== Ankyrin repeat domain 40 (Ankrd40) in Rattus norvegicus ==

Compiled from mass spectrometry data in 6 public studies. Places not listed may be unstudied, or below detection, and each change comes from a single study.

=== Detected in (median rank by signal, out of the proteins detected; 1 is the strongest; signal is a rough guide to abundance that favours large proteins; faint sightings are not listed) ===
  trigeminal ganglion; #1900 of 4800 (1 study)
  INS-1E cells; #5300 of 10000 (1 study)
  spinal cord; #4300 of 6700 (2 studies, 4100 to 4500)

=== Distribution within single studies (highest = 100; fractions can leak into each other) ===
  fractions of INS-1E cells: cytoplasm 100, whole 47, membranes 24, nucleus 20

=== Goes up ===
  membrane-enriched fraction of rat L6 myoblast cell line differentiated into myotubes | 3 days of differentiation vs undifferentiated myoblasts | 1.6× (n=3)
  membrane-enriched fraction of rat L6 myoblast cell line differentiated into myotubes | 7-day myotubes vs undifferentiated myoblasts | 1.6× (n=3)

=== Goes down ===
  rat INS-1E insulinoma cells | thapsigargin 200 nM (24 h) vs untreated | 1.3× (n=2)

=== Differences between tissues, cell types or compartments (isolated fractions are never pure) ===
  Rattus norvegicus INS-1E cells | membrane fraction vs total lysate | 2.3× lower (n=3)
  Rattus norvegicus INS-1E cells | nucleus vs total lysate | 2.3× lower (n=3)